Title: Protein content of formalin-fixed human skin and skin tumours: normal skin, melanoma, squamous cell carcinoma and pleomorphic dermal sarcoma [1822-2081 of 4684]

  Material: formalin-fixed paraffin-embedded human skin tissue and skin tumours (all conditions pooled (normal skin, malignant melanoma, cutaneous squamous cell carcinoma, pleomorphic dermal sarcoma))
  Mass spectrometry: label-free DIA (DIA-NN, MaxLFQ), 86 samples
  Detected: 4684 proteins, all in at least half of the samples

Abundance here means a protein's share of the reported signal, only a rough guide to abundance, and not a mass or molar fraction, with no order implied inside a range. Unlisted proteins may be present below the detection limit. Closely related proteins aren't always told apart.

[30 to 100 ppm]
  ABCD3
  ABHD10
  ABHD14B
  ACAA1
  ACAD9
  ACP1
  ADPGK
  AGTRAP
  AIMP2
  AKR1B10
  ANK1
  AP3M1
  ARFIP1
  ARGLU1
  ARHGEF7
  ARL2
  ARL3
  ASCC3
  ASL
  ASMTL
  ATG7
  ATP13A1
  BASP1
  BCAM
  BPNT2
  BROX
  BTF3
  C6
  CA3
  CASK
  CASP3
  CASP4
  CBX3
  CCDC47
  CCDC6
  CCS
  CD2AP
  CD36
  CD99
  CHMP1B
  CKAP5
  CNN2
  COMMD2
  CPSF3
  CPT1A
  CREG1
  CRTAP
  CRYL1
  CSNK2B
  CTNNA2
  CUL2
  CUL3
  CUL5
  CZIB
  DCPS
  DDI2
  DHX30
  DHX36
  DIS3
  DLG1
  DNAJC11
  DPYD
  DYNC1LI1
  ECI1
  EDC4
  EEA1
  EIF2S2
  EIF4A2
  EMC3
  ERG28
  FABP3
  FAM114A1
  FKBP5
  FTSJ3
  GCLM
  GIPC1
  GLS
  GMFB
  GPX8
  GSTM3
  GTF2F2
  GUK1
  HGS
  HK2
  HK3
  HMGB3
  HMGCS1
  HNRNPUL1
  HRNR
  HTATIP2
  IAH1
  IDH3G
  IFI30
  IFI35
  IGLV8-61
  IKBIP
  IL18
  ILKAP
  IPO4
  ITGA1
  ITGB5
  JPT2
  KDSR
  KPNA3
  LAMA3
  LAMTOR1
  LGALS9
  LIN7C
  LNPEP
  LNPK
  LPCAT2
  LRBA
  LRPAP1
  LRRC40
  LSM4
  LSS
  LTBP1
  LXN
  LYPLA2
  MAGED2
  MANF
  MAP1B
  MAP7D1
  MCM2
  MCM5
  MECP2
  MGST1
  MOB2
  MPST
  MRI1
  MRPS18B
  MRRF
  MTREX
  MYO1G
  MYO5A
  NAPG
  NCCRP1
  NCF2
  NCF4
  NCLN
  NDUFS8
  NECAP2
  NENF
  NHERF1
  NMT1
  NOP58
  NUBP2
  NXN
  OAT
  OGFR
  PAIP1
  PCBD1
  PCOLCE
  PDCD11
  PDLIM2
  PDLIM4
  PEX11B
  PFKFB2
  PGAM5
  PI4K2A
  PITPNA
  PLEKHF1
  PLIN4
  PLOD1
  PLSCR1
  PLXNB2
  PODN
  POLR1B
  POLR1C
  POLR1D
  POLR2B
  PPM1A
  PPM1G
  PPP1CC
  PPP1R13L
  PPP2R5D
  PPP4C
  PRKAG1
  PRKCD
  PRPF40A
  PRPSAP2
  PSMB5
  PTBP3
  PTGR1
  PTGS1
  PTMA
  PTPN23
  QSOX1
  RAB13
  RAB23
  RAB25
  RAB31
  RAB3D
  RAB3GAP2
  RAD23A
  RBM25
  RBP4
  RCL1
  RENBP
  RHEB
  RMDN3
  RNASE3
  RNASE7
  RNMT
  RP2
  RPF2
  RPL19
  RRAGA
  RRP12
  RRP9
  SART1
  SART3
  SCCPDH
  SCP2
  SCRN1
  SDR16C5
  SEC14L2
  SEC16A
  SEC23IP
  SEC24D
  SERPINE2
  SF3A2
  SH3GLB2
  SHMT1
  SKIC8
  SLC1A5
  SMARCA4
  SNRPB2
  SORD
  SRP72
  STAT6
  STX12
  STX4
  STXBP2
  STXBP3
  SUGT1
  TCOF1
  THOP1
  TKFC
  TM9SF2
  TMEM126A
  TPM2
  TRAPPC4
  TRIP6
  TSG101
  TSNAX
  TTC1
  TUBG1
  UBL5
  UFM1
  UQCRQ
  USP39
  UVRAG
  VAMP7
  VAPB
  VPS36
  WDR13
  WIPI2
  XPO7
  YLPM1